LOC100511376, E3 SUMO-protein ligase RanBP2 isoform X5 in Sus scrofa [XP_013851337.1]

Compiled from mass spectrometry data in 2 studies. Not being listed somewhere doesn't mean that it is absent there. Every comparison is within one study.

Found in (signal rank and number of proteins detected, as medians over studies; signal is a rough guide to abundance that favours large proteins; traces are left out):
* airway leukocytes: no. 810 of 2400 (1 study)
* lung: no. 920 of 2400 (1 study)
* lung lower lobe: no. 1100 of 3200 (1 study)
* lung upper lobe: no. 1100 of 2900 (1 study)